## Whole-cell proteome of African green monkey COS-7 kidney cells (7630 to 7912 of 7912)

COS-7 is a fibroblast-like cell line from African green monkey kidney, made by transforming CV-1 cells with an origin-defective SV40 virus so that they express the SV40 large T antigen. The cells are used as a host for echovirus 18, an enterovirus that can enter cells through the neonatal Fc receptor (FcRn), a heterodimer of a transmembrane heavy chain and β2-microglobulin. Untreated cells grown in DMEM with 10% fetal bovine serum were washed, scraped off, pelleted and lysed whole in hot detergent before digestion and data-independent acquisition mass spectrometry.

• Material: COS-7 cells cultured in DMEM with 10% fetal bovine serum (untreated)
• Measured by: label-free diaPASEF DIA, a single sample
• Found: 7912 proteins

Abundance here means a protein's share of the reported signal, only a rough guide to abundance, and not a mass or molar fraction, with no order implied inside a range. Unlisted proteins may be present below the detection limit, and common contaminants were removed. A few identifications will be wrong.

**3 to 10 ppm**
A0A0D9R3R4 (C2H2-type domain-containing protein); A0A0D9R753 (C2H2-type domain-containing protein); A0A0D9RC40 (Structure-specific endonuclease subunit SLX4); A0A0D9RD70 (Unc-13 homolog B); A0A0D9S1B2 (RING-type E3 ubiquitin transferase BRCA1); A0A0D9S6B2 (C2H2-type domain-containing protein); ACACB (acetyl-CoA carboxylase); ACOX2 (Acyl-coenzyme A oxidase); ACVR2A (Serine/threonine-protein kinase receptor); ADAMTSL3 (ADAMTS like 3).
ADCK5 (AarF domain containing kinase 5); ADD2 (Adducin 2); ADGRA3 (Adhesion G protein-coupled receptor A3); ANK1 (Ankyrin-1); AP5S1 (Adaptor related protein complex 5 subunit sigma 1); APPBP2 (Amyloid protein-binding protein 2); ARL13B (ADP ribosylation factor like GTPase 13B); ARV1 (Protein ARV); ASMTL (Acetylserotonin O-methyltransferase); ATRIP (ATR interacting protein).
B3GALNT2 (Hexosyltransferase); B4GALT1 (Beta-1,4-galactosyltransferase); BCDIN3D (RNA methyltransferase); BDP1 (B double prime 1, subunit of RNA polymerase III transcription initiation factor IIIB); BNC2 (Basonuclin zinc finger protein 2); BRF2 (Transcription factor IIIB 50 kDa subunit); C10orf88 (Chromosome 10 open reading frame 88); C12orf75 (Chromosome 12 open reading frame 75); C15orf39 (Chromosome 15 open reading frame 39); C1orf116 (Chromosome 1 open reading frame 116).
C2CD3 (C2 domain-containing protein 3); CABIN1 (Calcineurin-binding protein cabin-1); CACHD1 (VWFA and cache domain-containing protein 1); CACNB3 (Voltage-dependent L-type calcium channel subunit beta-3); CCDC120 (Coiled-coil domain containing 120); CDH6 (Cadherin-6); CDK18 (cyclin-dependent kinase); CDKN1C (Cyclin-dependent kinase inhibitor 1C); CDR2 (Cerebellar degeneration related protein 2); CEP128 (Centrosomal protein 128).
CEP250 (Centrosomal protein 250); CEP72 (Centrosomal protein of 72 kDa); CLMN (Calmin); CNKSR3 (CNKSR family member 3); CNNM2 (Metal transporter); CNRIP1 (CB1 cannabinoid receptor-interacting protein 1); CNST (Consortin, connexin sorting protein); CNTROB (Centrobin, centriole duplication and spindle assembly protein); CPEB4 (Cytoplasmic polyadenylation element binding protein 4); CRABP2 (Cellular retinoic acid binding protein 2).
CRYBG3 (Crystallin beta-gamma domain containing 3); CYTH2 (Cytohesin 2); DALRD3 (DALR anticodon binding domain containing 3); DCAF17 (DDB1 and CUL4 associated factor 17); DENND1B (DENN domain containing 1B); DENND4A (DENN domain containing 4A); DENND4B (DENN domain containing 4B); DGKZ (Diacylglycerol kinase); DNAJB5 (DnaJ heat shock protein family (Hsp40) member B5); DOK1 (Docking protein 1).
DOP1A (DOP1 leucine zipper like protein A); DSE (Dermatan sulfate epimerase); DTWD1 (tRNA-uridine aminocarboxypropyltransferase 1); DUS1L (tRNA-dihydrouridine(16/17) synthase); E2F8 (Transcription factor E2F8); EBAG9 (Receptor-binding cancer antigen expressed on SiSo cells); ENTR1 (Endosome-associated-trafficking regulator 1); EPC2 (Enhancer of polycomb homolog); ERAP2 (Aminopeptidase); ETAA1 (ETAA1 activator of ATR kinase).
EVA1B (Eva-1 homolog B); EXO1 (Exonuclease 1); FAM117A (Family with sequence similarity 117 member A); FAM171A2 (Family with sequence similarity 171 member A2); FANCL (E3 ubiquitin-protein ligase FANCL); FASTK (Fas activated serine/threonine kinase); FBP1 (Fructose-1,6-bisphosphatase 1); FBXO6 (F-box protein 6); FBXW8 (F-box/WD repeat-containing protein 8); FES (Tyrosine-protein kinase).
FLYWCH1 (FLYWCH-type zinc finger-containing protein 1); FOXO1 (Forkhead box protein O1); G2E3 (G2/M phase-specific E3 ubiquitin-protein ligase); GAB1 (GRB2 associated binding protein 1); GBA2 (Non-lysosomal glucosylceramidase); GCNT2 (Glucosaminyl (N-acetyl) transferase 2 (I blood group)); GPBP1L1 (GC-rich promoter binding protein 1 like 1); HSPA1L (Heat shock 70 kDa protein 1-like); ID1 (Inhibitor of DNA binding 1); IFNAR2 (Interferon alpha/beta receptor 2).
IFT80 (Intraflagellar transport protein 80 homolog); ING1 (Inhibitor of growth protein); IRAK3 (Interleukin-1 receptor-associated kinase 3); ITFG2 (Integrin alpha FG-GAP repeat containing 2); ITGA11 (Integrin alpha-11); JAK2 (Tyrosine-protein kinase); JARID2 (Protein Jumonji); JRKL (JRK like); KATNBL1 (Katanin regulatory subunit B1 like 1); KBTBD4 (Kelch repeat and BTB domain containing 4).
KIAA1549 (KIAA1549); KLHL12 (Kelch-like protein 12); KLHL20 (Kelch-like protein 20); LRIG2 (Leucine-rich repeats and immunoglobulin-like domains protein 2); LRP4 (Low-density lipoprotein receptor-related protein 4); LRP6 (Low-density lipoprotein receptor-related protein); LRRC32 (Transforming growth factor beta activator LRRC32); MAML1 (Mastermind like transcriptional coactivator 1); MAPK8IP3 (C-Jun-amino-terminal kinase-interacting protein 3); MCC (MCC regulator of WNT signaling pathway).
MCPH1 (Microcephalin); METTL18 (Histidine protein methyltransferase 1 homolog); MEX3A (Mex-3 RNA binding family member A); MINDY4 (Ubiquitin carboxyl-terminal hydrolase MINDY); MMACHC (Cyanocobalamin reductase / alkylcobalamin dealkylase); MOSPD3 (Motile sperm domain-containing protein 3); MYNN (Myoneurin); MYO10 (Myosin X); MYRF (Myelin regulatory factor); NACAD (NAC alpha domain containing).
NADSYN1 (Glutamine-dependent NAD(+) synthetase); NARF (Nuclear prelamin A recognition factor); NFIL3 (Nuclear factor interleukin-3-regulated protein); NID2 (Nidogen-2); NPHP1 (Nephrocystin-1); NPHP4 (Nephrocystin 4); NR2C1 (Nuclear receptor subfamily 2 group C member 1); NSRP1 (Nuclear speckle splicing regulatory protein 1); OPHN1 (Oligophrenin-1); OSCP1 (Organic solute carrier partner 1).
PALD1 (Paladin); PARP14 (Poly [ADP-ribose] polymerase); PCNX1 (Pecanex-like protein); PEX10 (Peroxisome biogenesis factor 10); PHF20 (PHD finger protein 20); PIGA (Phosphatidylinositol N-acetylglucosaminyltransferase subunit A); PKP1 (Plakophilin-1); PLA2G4A (Phospholipase A2); PLD1 (Phospholipase); POLL (DNA polymerase).
PPP1R16A (Protein phosphatase 1 regulatory subunit 16A); PPP1R3F (Protein phosphatase 1 regulatory subunit 3F); PPP6R2 (Protein phosphatase 6 regulatory subunit 2); PRKCZ (protein kinase C); PRR5 (Proline rich 5); PSD3 (Pleckstrin and Sec7 domain containing 3); PWWP3A (PWWP domain containing 3A, DNA repair factor); RAB3IL1 (RAB3A interacting protein like 1); RAB40C (RAB40C, member RAS oncogene family); RAD54L (DNA repair and recombination protein RAD54-like).
RASSF1 (Ras association domain family member 1); RESF1 (Retroelement silencing factor 1); REST (RE1-silencing transcription factor); REV3L (DNA polymerase zeta catalytic subunit); RFNG (RFNG O-fucosylpeptide 3-beta-N-acetylglucosaminyltransferase); RFXANK (Regulatory factor X associated ankyrin containing protein); RHOF (Ras homolog family member F, filopodia associated); RHOQ (Ras homolog family member Q); RILPL2 (RILP-like protein 2); RNF135 (E3 ubiquitin-protein ligase RNF135).
RNF139 (E3 ubiquitin-protein ligase RNF139); RNF8 (E3 ubiquitin-protein ligase RNF8); RP9 (RP9 pre-mRNA splicing factor); SALL2 (Sal-like protein 2); SAPCD2 (Suppressor APC domain containing 2); SASH1 (SAM and SH3 domain-containing protein 1); SBF2 (SET binding factor 2); SBNO2 (Protein strawberry notch homolog 2); SCAPER (S-phase cyclin A associated protein in the ER); SCLT1 (Sodium channel and clathrin linker 1).
SDR39U1 (Short chain dehydrogenase/reductase family 39U member 1); SECISBP2 (SECIS binding protein 2); SETD1B (SET domain containing 1B, histone lysine methyltransferase); SH3GL2 (SH3 domain containing GRB2 like 2, endophilin A1); SH3PXD2A (SH3 and PX domain-containing protein 2A); SHANK2 (SH3 and multiple ankyrin repeat domains 2); SIDT2 (SID1 transmembrane family member 2); SIK2 (non-specific serine/threonine protein kinase); SIMC1 (SUMO interacting motifs containing 1); SIPA1L2 (Signal induced proliferation associated 1 like 2).
SIRT7 (NAD-dependent protein deacetylase sirtuin-7); SLC25A40 (Mitochondrial glutathione transporter SLC25A40); SLC38A9 (Neutral amino acid transporter 9); SLC41A3 (Solute carrier family 41 member); SLC7A2 (Cationic amino acid transporter 2); SLF1 (SMC5-SMC6 complex localization factor protein 1); SNAPC1 (Small nuclear RNA activating complex polypeptide 1); SNX21 (Sorting nexin family member 21); SOCS2 (Suppressor of cytokine signaling 2); SOX9 (Transcription factor SOX-9).
SPNS2 (SPNS lysolipid transporter 2, sphingosine-1-phosphate); SPRYD3 (SPRY domain containing 3); SSH2 (protein-serine/threonine phosphatase); STIL (STIL centriolar assembly protein); STX2 (Syntaxin-2); SUCO (SUN domain-containing ossification factor); SUSD5 (Sushi domain containing 5); SZT2 (SZT2 subunit of KICSTOR complex); TADA2A (Transcriptional adapter); TAF1A (TATA box-binding protein-associated factor RNA polymerase I subunit A).
TAF1B (TATA box-binding protein-associated factor RNA polymerase I subunit B); TAF4B (TATA-box binding protein associated factor 4b); TATDN3 (TatD DNase domain containing 3); TECPR1 (Tectonin beta-propeller repeat-containing protein 1); TEPSIN (AP-4 complex accessory subunit Tepsin); TFAP2C (Transcription factor AP-2 gamma); TFCP2L1 (Transcription factor CP2 like 1); TJP3 (Tight junction protein 3); TRAF3IP1 (TRAF3-interacting protein 1); TRAPPC14 (Trafficking protein particle complex subunit 14).
TRIM16 (RING-type E3 ubiquitin transferase); TRIM37 (E3 ubiquitin-protein ligase TRIM37); TRMU (Mitochondrial tRNA-specific 2-thiouridylase 1); TRO (Trophinin); TTC9 (Tetratricopeptide repeat protein 9A); TXNRD3 (Thioredoxin reductase 3); TYK2 (Tyrosine-protein kinase); UBE2Q2 (Ubiquitin-conjugating enzyme E2 Q2); UNKL (Unk like zinc finger); VANGL2 (Vang-like protein).
VASH2 (Vasohibin 2); VHL (von Hippel-Lindau disease tumor suppressor); VWA1 (von Willebrand factor A domain-containing protein 1); WDR54 (WD repeat domain 54); WNT11 (Protein Wnt); WNT4 (Protein Wnt); WRN (Bifunctional 3'-5' exonuclease/ATP-dependent helicase WRN); ZBTB1 (Zinc finger and BTB domain-containing protein 1); ZBTB7B (Zinc finger and BTB domain-containing protein 7B); ZFP90 (ZFP90 zinc finger protein).
ZIK1 (Zinc finger protein interacting with ribonucleoprotein K); ZMAT5 (Zinc finger matrin-type protein 5); ZNF256 (Zinc finger protein 256); ZNF320 (Zinc finger protein 320); ZNF354A (Zinc finger protein 354A); ZNF605 (Zinc finger protein 605); ZNF664 (Zinc finger protein 664); ZNF667 (Zinc finger protein 667); ZNF703 (Zinc finger protein 703); ZNF836 (Zinc finger protein 836).
ZSCAN21 (Zinc finger and SCAN domain-containing protein 21).

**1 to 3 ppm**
A0A0D9RMH5 (Uncharacterized protein); A0A0D9SE71 (C2H2-type domain-containing protein); ARAP2 (Arf-GAP with Rho-GAP domain, ANK repeat and PH domain-containing protein 2); ARHGAP19 (Rho GTPase-activating protein 19); ARRDC3 (Arrestin domain-containing protein 3); C18orf32 (Chromosome 18 open reading frame 32); COQ10B (Coenzyme Q-binding protein COQ10 homolog B, mitochondrial); COX18 (Cytochrome c oxidase assembly factor COX18); DGKH (Diacylglycerol kinase); E2F7 (Transcription factor E2F7); GAS2L1 (Growth arrest specific 2 like 1); IDS (Iduronate 2-sulfatase); ITGAX (Integrin subunit alpha X); KCTD2 (Potassium channel tetramerization domain containing 2); KCTD20 (Potassium channel tetramerization domain containing 20); KHK (Ketohexokinase); KIAA0753 (KIAA0753); KMT2E (Inactive histone-lysine N-methyltransferase 2E); LAT (Linker for activation of T cells); LRFN1 (Leucine-rich repeat and fibronectin type III domain-containing protein 1); LRP5 (Low-density lipoprotein receptor-related protein 5); MBTD1 (Mbt domain containing 1); MED12L (Mediator complex subunit 12L).
N4BP2 (NEDD4 binding protein 2); NEIL1 (Endonuclease 8-like 1); NEIL3 (Endonuclease 8-like 3); NRP2 (Neuropilin); PCGF3 (Polycomb group RING finger protein 3); PTPRD (Receptor-type tyrosine-protein phosphatase delta); RNF169 (RING-type E3 ubiquitin transferase); SYNPO2L (Synaptopodin 2-like protein); TNFRSF19 (TNF receptor superfamily member 19); TRAF5 (TNF receptor-associated factor); TSPYL4 (TSPY like 4); TTC19 (Tetratricopeptide repeat protein 19, mitochondrial); UBE3D (E3 ubiquitin-protein ligase E3D); WTIP (WT1 interacting protein); ZNF200 (Zinc finger protein 200); ZNF600 (Zinc finger protein 600); ZNF620 (Zinc finger protein 620); ZNF7 (Zinc finger protein 7).

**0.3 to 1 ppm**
KICS2 (KICSTOR subunit 2).